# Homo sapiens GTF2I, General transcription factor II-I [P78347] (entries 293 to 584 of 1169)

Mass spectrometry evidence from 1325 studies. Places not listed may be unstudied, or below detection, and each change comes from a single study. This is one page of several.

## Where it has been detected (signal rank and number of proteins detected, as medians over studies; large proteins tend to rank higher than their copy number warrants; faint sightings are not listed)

- kidney tubulointerstitium  #740 of 6800 (1 study)
- frontal lobe  #480 of 3000 (1 study)
- pancreatic cancer cells  #710 of 6300 (3 studies, 370 to 1200)
- Huh7 cells  #750 of 6900 (13 studies, middle half 340 to 970)
- HEK293 Flp-In cells  #830 of 8400 (1 study)
- OCI-AML3 cells  #640 of 5100 (2 studies, 520 to 770)
- oral squamous cell carcinoma tissue  #370 of 1700 (1 study)
- CHLA-266 cells  #480 of 2700 (1 study)
- tumor pericytes  #680 of 5600 (1 study)
- PL45 cells  #450 of 2500 (1 study)
- OVCAR-8 cells  #590 of 4100 (2 studies, 560 to 610)
- trophectoderm-like cells  #860 of 8600 (1 study)
- C1R cells  #440 of 2200 (1 study)
- QBI-293 cells  #780 of 7000 (1 study)
- Calu-3 cells  #800 of 7400 (2 studies, 260 to 1300)
- honeycomb cyst airway  #550 of 3500 (1 study)
- Capan-2 cells  #460 of 2400 (3 studies, 430 to 630)
- A375 cells  #700 of 5600 (16 studies, middle half 430 to 850)
- K562 cells  #720 of 6000 (22 studies, middle half 440 to 1100)
- iPSC-derived cardiomyocyte differentiation culture  #620 of 4400 (1 study)
- kidney organoids  #580 of 3800 (2 studies, 420 to 740)
- LGG275 astrocytoma cells  #680 of 5300 (1 study)
- 2102Ep cells  #530 of 3200 (1 study)
- THP-1 cells (Homo sapiens with Mycobacterium marinum)  #520 of 3100 (1 study)
- SeAx cells  #560 of 3500 (1 study)
- SNU-387 cells  #750 of 6300 (2 studies, 260 to 1200)
- diffuse intrinsic pontine glioma cells  #480 of 2600 (1 study)
- SIG-M5 cells  #730 of 5800 (1 study)
- peripheral blood mononuclear cells  #740 of 5900 (5 studies, 290 to 2000)
- intrahepatic cholangiocarcinoma cell lines  #500 of 2700 (1 study)
- valve interstitial cells  #840 of 7600 (1 study)
- brain organoids (Homo sapiens with Oropouche virus)  #700 of 5200 (1 study)
- KM12C cells  #800 of 6800 (1 study)
- UMRC-2 cells  #480 of 2400 (1 study)
- iPSC-derived midbrain progenitor cells  #800 of 6700 (1 study)
- small airway  #500 of 2600 (1 study)
- HFFF-TERT fibroblasts (Homo sapiens with Human betaherpesvirus 5)  #820 of 7000 (2 studies, 300 to 1300)
- MKN cells  #460 of 2200 (1 study)
- Expi293F cells  #570 of 3400 (1 study)
- THP-1 cells  #660 of 4400 (19 studies, middle half 460 to 750)
- enteroids  #790 of 6300 (1 study)
- iPSC-derived microglia  #810 of 6700 (2 studies, 270 to 1400)
- iPSC-derived dopaminergic neurons  #930 of 8800 (1 study)
- Calu-3 cells (Homo sapiens with Severe acute respiratory syndrome coronavirus 2)  #860 of 7400 (4 studies, 250 to 2000)
- SK-N-BE(2)-C cells  #680 of 4700 (1 study)
- MDA-MB-435 cells  #450 of 2000 (1 study)
- MFM223 and MDA-MB-231 cells  #830 of 6900 (1 study)
- HSMM-C3 cells  #640 of 4100 (1 study)
- leukemic stem/progenitor cells  #890 of 7800 (1 study)
- HBEC3-KT cells  #680 of 4600 (1 study)
- A2780 cells  #790 of 6100 (4 studies, 210 to 1200)
- bone marrow mesenchymal stem cells  #750 of 5500 (2 studies, 400 to 1100)
- HMy2.C1R cells  #890 of 7700 (1 study)
- kidney tubular epithelial cells  #980 of 9200 (1 study)
- iPSC-derived neurons  #840 of 6800 (6 studies, 220 to 1700)
- Patu-T cells  #540 of 2800 (1 study)
- AMO-1 cells  #650 of 3900 (2 studies, 200 to 1100)
- A1847 cells  #680 of 4400 (1 study)
- LN-229 cells  #460 of 2000 (2 studies, 370 to 550)
- LX-2 cells  #880 of 7300 (2 studies, 410 to 1400)
- AML blasts  #780 of 5800 (2 studies, 440 to 1100)
- ARPE-19 cells  #840 of 6600 (2 studies, 340 to 1300)
- VL-17A cells  #810 of 6100 (1 study)
- WPMY-1 cells  #570 of 3100 (1 study)
- HPAC cells  #510 of 2400 (3 studies, 360 to 810)
- BxPC-3 cells  #610 of 3300 (3 studies, 610 to 700)
- HFFF2 cells (Homo sapiens with Human betaherpesvirus 5)  #870 of 6800 (1 study)
- Panc-1 cells  #770 of 5300 (9 studies, middle half 630 to 1000)
- T24 cells  #700 of 4400 (4 studies, 270 to 1600)
- H1299 cells  #900 of 7300 (3 studies, 670 to 2100)
- Huh7 xenograft tumor (Homo sapiens with Mus musculus)  #700 of 4400 (1 study)
- NCI-H1975 cells  #790 of 5500 (2 studies, 500 to 1100)
- AC16 cells  #860 of 6500 (2 studies, 780 to 930)
- metastatic pancreatic ductal adenocarcinoma tumor  #890 of 7000 (1 study)
- glioblastoma cells  #760 of 5000 (6 studies, 180 to 1700)
- iPSC-derived cardiomyocytes  #730 of 4600 (8 studies, middle half 460 to 1000)
- midbrain organoids  #710 of 4400 (2 studies, 510 to 910)
- fibroblasts (Homo sapiens with human cytomegalovirus)  #880 of 6600 (1 study)
- naive B cells  #620 of 3300 (2 studies, 530 to 710)
- Caki-1 cells  #510 of 2200 (1 study)
- MCF10A cells  #730 of 4500 (10 studies, middle half 620 to 880)
- T47D cells  #710 of 4300 (8 studies, middle half 240 to 1000)
- SUIT-2.028 cells  #450 of 1700 (1 study)
- HUVEC-CS cells  #840 of 5900 (1 study)
- A431/CCKBR cells  #650 of 3500 (1 study)
- SW1463 cells  #1000 of 8600 (1 study)
- dentate gyrus  #760 of 4900 (1 study)
- NCI-H23 cells  #810 of 5400 (2 studies, 380 to 1200)
- A549 cells (Homo sapiens with Human adenovirus C serotype 5)  #820 of 5600 (1 study)
- astrocytes (Homo sapiens with Severe acute respiratory syndrome coronavirus 2)  #830 of 5600 (1 study)
- NCI-H292 cells  #500 of 2000 (1 study)
- UPMD2 cells  #620 of 3200 (1 study)
- HT-1080 cells  #790 of 5000 (5 studies, 320 to 2600)
- breast cell lines  #540 of 2300 (1 study)
- neuroepithelial stem cells  #630 of 3200 (1 study)
- chronic lymphocytic leukemia cells  #700 of 3800 (3 studies, 470 to 780)
- LM3 cells  #820 of 5300 (1 study)
- MDA-MB-231 cells  #760 of 4500 (35 studies, middle half 590 to 1200)
- stem cell-derived cardiomyocyte aggregates  #710 of 4000 (1 study)
- SU-DIPGXIII cells  #580 of 2600 (1 study)
- OPM-2 cells  #1000 of 8100 (1 study)
- fibroblasts  #870 of 5700 (6 studies, 390 to 2300)
- DAOY cells  #900 of 5900 (2 studies, 730 to 1100)
- H441 cells  #1000 of 7600 (3 studies, 830 to 1000)
- 786-O cells  #390 of 1100 (2 studies, 200 to 580)
- A549 cells (Homo sapiens with Severe acute respiratory syndrome coronavirus 2)  #750 of 4100 (4 studies, 420 to 1000)
- AML cells  #920 of 6000 (3 studies, 430 to 3900)
- LNCaP-abl cells  #510 of 1900 (1 study)
- iPSC-derived astrocytes  #980 of 6800 (4 studies, 360 to 1400)
- OE33 cells  #810 of 4600 (2 studies, 520 to 1100)
- DU145 cells  #940 of 6200 (2 studies, 850 to 1000)
- SCC-25 cells  #680 of 3300 (1 study)
- HPNE cells  #850 of 4900 (1 study)
- NLF cells  #720 of 3600 (1 study)
- patient-derived glioblastoma cells  #770 of 4100 (1 study)
- H292 cells  #500 of 1700 (1 study)
- N/TERT keratinocytes  #830 of 4700 (1 study)
- HFE cells  #500 of 1700 (1 study)
- cardiac microtissue  #700 of 3300 (1 study)
- naive T cells  #900 of 5400 (1 study)
- BJ-5ta cells  #980 of 6400 (1 study)
- HaCaT cells  #700 of 3200 (6 studies, 380 to 1100)
- HepG2 cells  #940 of 5700 (20 studies, middle half 610 to 1100)
- bone marrow plasma cells  #780 of 3900 (1 study)
- MCF7-TR cells  #700 of 3100 (1 study)
- Caco-2 cells  #870 of 4900 (6 studies, 210 to 1500)
- CD8+ CAR-T cells  #1000 of 6400 (1 study)
- HMC3 cells  #1100 of 8100 (2 studies, 890 to 1400)
- LNCaP cells  #890 of 5000 (8 studies, middle half 520 to 1100)
- thyroid gland  #810 of 4100 (2 studies, 790 to 840)
- AGS cells  #920 of 5300 (3 studies, 890 to 1400)
- epithelium overlying fibroblastic foci  #640 of 2500 (1 study)
- CD4+ T cells  #930 of 5200 (4 studies, 790 to 1400)
- breast tumor  #780 of 3700 (8 studies, middle half 690 to 1000)
- SupT1 cells  #620 of 2300 (1 study)
- brain microvascular endothelial cells  #900 of 4900 (5 studies, 610 to 1900)
- induced regulatory T cells  #760 of 3500 (1 study)
- JHOC-5 cells  #1100 of 6900 (2 studies, 680 to 1500)
- urinary bladder  #880 of 4600 (1 study)
- PEO1 cells  #1000 of 6300 (1 study)
- cortical neurons  #610 of 2200 (1 study)
- MM.1S cells  #980 of 5600 (8 studies, middle half 530 to 1300)
- HEK293T cells (Homo sapiens with Severe acute respiratory syndrome coronavirus 2)  #960 of 5200 (1 study)
- intestinal epithelial cell monolayers  #980 of 5500 (1 study)
- MRC-5 cells  #790 of 3500 (1 study)
- B cells  #720 of 2900 (3 studies, 550 to 1700)
- HEL92.1.7 cells  #1000 of 5800 (1 study)
- glioblastoma primary cells  #750 of 3200 (1 study)
- epidermis  #690 of 2600 (1 study)
- OMM2.5 cells  #780 of 3400 (1 study)
- NCI-H838 cells  #760 of 3100 (1 study)
- SK-OV-3 cells  #900 of 4400 (4 studies, 430 to 1400)
- brain  #970 of 5100 (3 studies, 610 to 2300)
- differentiated neurons  #770 of 3200 (1 study)
- dental pulp stem cells  #900 of 4400 (1 study)
- EBC-1 cells  #960 of 5000 (2 studies, 700 to 1200)
- proximal tubular epithelial cells  #1100 of 6400 (1 study)
- bone marrow leukemic blasts  #640 of 2200 (1 study)
- glioblastoma stem cells  #750 of 2900 (2 studies, 480 to 1000)
- pancreatic tumor  #1300 of 8200 (2 studies, 790 to 1700)
- lung tumor  #960 of 4700 (5 studies, 560 to 1500)
- testis  #1100 of 5700 (1 study)
- NBL-S cells  #870 of 3900 (1 study)
- activated CD4+ T cells  #820 of 3400 (1 study)
- SK-MEL-28 cells  #1200 of 7000 (2 studies, 1100 to 1200)
- kidney  #880 of 3900 (5 studies, 68 to 2600)
- NCI-H1650 cells  #820 of 3300 (1 study)
- white matter  #1200 of 6900 (1 study)
- Huh-7 Lunet cells  #740 of 2700 (1 study)
- astrocytes  #910 of 4000 (3 studies, 780 to 1900)
- dermal lymphatic endothelial cells  #980 of 4600 (1 study)
- JSQ-3 cells  #820 of 3300 (1 study)
- iPSC-derived myoblasts  #1100 of 5700 (1 study)
- differentiated SH-SY5Y cells  #530 of 1300 (1 study)
- mesenchymal stem cells  #1100 of 6300 (3 studies, 690 to 2100)
- A549-ACE2 cells (Homo sapiens with Severe acute respiratory syndrome-related coronavirus)  #1100 of 5700 (1 study)
- colorectal cancer organoids  #1200 of 6200 (3 studies, 300 to 1200)
- organotypic epidermis  #1200 of 6700 (1 study)
- SK-MEL-239 cells  #1000 of 4700 (1 study)
- SCaBER cells  #1100 of 5400 (1 study)
- H226 cells  #830 of 3100 (1 study)
- SQ20B cells  #840 of 3200 (1 study)
- SK-MEL-2 cells  #1200 of 6600 (1 study)
- memory T cells  #1100 of 5500 (1 study)
- endothelial cells  #980 of 4300 (1 study)
- air-liquid interface bronchial epithelial cultures (Homo sapiens with Rhinovirus C)  #650 of 1900 (1 study)
- pancreatic stroma  #1100 of 5300 (1 study)
- H4 cells  #1100 of 5100 (1 study)
- RT-112 cells  #760 of 2600 (2 studies, 370 to 1100)
- spleen  #850 of 3200 (1 study)
- NUGC cells  #710 of 2200 (1 study)
- hTERT-BJ-5ta fibroblasts  #730 of 2300 (1 study)
- colon organoids  #870 of 3300 (3 studies, 460 to 1200)
- U251 cells  #1100 of 5400 (3 studies, 960 to 1200)
- synovial fibroblasts  #1200 of 6000 (1 study)
- PC-3 cells  #1100 of 5200 (9 studies, middle half 720 to 1100)
- 92-1 cells  #830 of 2900 (1 study)
- MUTZ-3 cells  #990 of 4200 (1 study)
- OKF6/TERT1 cells  #990 of 4100 (1 study)
- liver spheroids  #1200 of 5900 (1 study)
- SUIT-2 cells  #740 of 2300 (2 studies, 570 to 900)
- HFF-1 cells (Homo sapiens with Human betaherpesvirus 5)  #1100 of 5100 (1 study)
- Jurkat cells  #1200 of 5900 (18 studies, middle half 760 to 1400)
- WM-266-4 cells  #770 of 2500 (1 study)
- umbilical vein endothelial cells  #1200 of 5600 (4 studies, 740 to 1400)
- A431 cells  #1200 of 6200 (4 studies, 320 to 1700)
- brain endothelial cells  #1500 of 8500 (1 study)
- H1975 cells  #870 of 3000 (1 study)
- SCC61 cells  #910 of 3300 (1 study)
- RPE1 cells  #980 of 3800 (4 studies, 780 to 1200)
- NCI-H2030 cells  #1200 of 5600 (2 studies)
- vertebra bone marrow  #1200 of 5400 (1 study)
- IMR-90 cells  #1400 of 7500 (1 study)
- exocrine pancreas  #1200 of 5800 (2 studies, 980 to 1500)
- CD4+ CAR-T cells  #1100 of 5100 (1 study)
- colon  #1100 of 4400 (6 studies, 610 to 2200)
- patient-derived tumoroids  #1300 of 6600 (1 study)
- pancreas  #970 of 3600 (6 studies, 560 to 1300)
- bile duct  #1100 of 4600 (1 study)
- paraganglioma  #960 of 3500 (1 study)
- stem cell-derived islets  #1100 of 4700 (1 study)
- bone marrow mesenchymal progenitor cells  #970 of 3500 (1 study)
- conventional CD4+ T cells  #900 of 3000 (1 study)
- SGBS preadipocytes  #840 of 2600 (1 study)
- EGI-1 cells  #1300 of 5800 (1 study)
- bone marrow stromal stem cells  #1000 of 3700 (1 study)
- H460 cells  #1300 of 6500 (1 study)
- kidney tubules  #1200 of 5000 (1 study)
- glioblastoma tumor  #930 of 3100 (1 study)
- HFF-1 cells  #1100 of 4700 (4 studies, 840 to 1900)
- LN-18 cells  #800 of 2300 (1 study)
- CuFi-5 cells  #1000 of 3700 (1 study)
- OCI cells  #910 of 2900 (1 study)
- RCC4 cells  #1400 of 6300 (1 study)
- H1688 cells  #800 of 2200 (1 study)
- SK-MEL-147 cells  #1500 of 8000 (1 study)
- HUVEC  #1400 of 6500 (5 studies, 850 to 1600)
- lung endothelial cells  #1600 of 8500 (1 study)
- CD3+ T cells  #970 of 3100 (1 study)
- cartilage chondrocytes  #970 of 3100 (1 study)
- breast  #900 of 2600 (5 studies, 360 to 1500)
- hepatic stellate cells  #1400 of 6400 (1 study)
- kidney endothelial cells  #1600 of 8500 (1 study)
- colon cancer cells  #1400 of 6100 (1 study)
- choroid plexus organoids  #1400 of 6300 (1 study)
- induced hepatocytes  #1400 of 5900 (1 study)
- pancreatic ductal adenocarcinoma cells  #680 of 1400 (1 study)
- coronary artery endothelial cells  #1200 of 4700 (3 studies, 1100 to 1800)
- granulosa cells  #1100 of 4000 (4 studies, 600 to 1600)
- MelJuSo cells  #1300 of 5000 (2 studies, 510 to 2000)
- colorectal tumor  #1100 of 4000 (5 studies, 960 to 1800)
- kidney cortex  #1000 of 3100 (3 studies, 350 to 2000)
- HSC-6 cells  #1000 of 3200 (1 study)
- pancreatic stellate cells  #1200 of 4200 (1 study)
- liver endothelial cells  #1700 of 8400 (1 study)
- MDA-MB-436 cells  #730 of 1600 (1 study)
- regulatory T cells  #1000 of 3100 (1 study)
- U-87 MG cells  #1300 of 5400 (2 studies, 1100 to 1600)
- epidermis of skin equivalent  #1100 of 3700 (1 study)
- THP-1 macrophages  #1300 of 4800 (9 studies, middle half 540 to 1500)
- ReN-derived astrocytes  #880 of 2300 (1 study)
- olfactory neuroepithelial cells  #1000 of 2900 (1 study)
- vertebra  #1400 of 5700 (1 study)
- iPSC-derived skeletal muscle cells  #630 of 1200 (1 study)
- pancreatic islets  #1300 of 4700 (3 studies, 1100 to 1600)
- umbilical cord blood  #870 of 2200 (1 study)
- CD8+ T cell clones  #990 of 2800 (1 study)
- high-grade glioma  #1100 of 3500 (2 studies, 790 to 1400)
- thyroid  #820 of 1900 (2 studies, 510 to 1100)
- prostate  #1300 of 4700 (2 studies, 970 to 1600)
- oral squamous cell carcinoma  #1300 of 4600 (1 study)
- ERα-CALUX cells  #1300 of 4700 (1 study)
- lung  #1200 of 4000 (8 studies, middle half 870 to 1500)
- H4 neuroglioma cells  #1100 of 3500 (1 study)
- cardiac organoids  #1400 of 5200 (2 studies, 1100 to 1600)
- aortic endothelial cells  #1500 of 6100 (2 studies, 1400 to 1500)
- adipose-derived stem cells  #1100 of 3100 (1 study)
- bone marrow  #1200 of 3800 (2 studies)
- BLM cells  #1700 of 7700 (1 study)
- nasal epithelium ALI culture  #1300 of 4300 (1 study)
- Purkinje cells  #1100 of 3400 (1 study)
- adrenal gland  #1600 of 6900 (2 studies, 1200 to 2000)
- DLD-1 cells  #1300 of 4200 (8 studies, middle half 1200 to 1300)
- T cells  #1200 of 3700 (7 studies, 600 to 1300)
- articular chondrocytes  #1600 of 7200 (1 study)
- hippocampal graft (Homo sapiens with Mus musculus)  #1700 of 7600 (1 study)
- teratoma  #1100 of 3400 (1 study)
- BT40 cells  #1300 of 4600 (1 study)
- mammary gland  #600 of 950 (1 study)
- KGN cells  #1300 of 4100 (3 studies, 660 to 1700)
- cardiac endothelial cells  #1800 of 8400 (1 study)
- HPDE cells  #1000 of 2500 (1 study)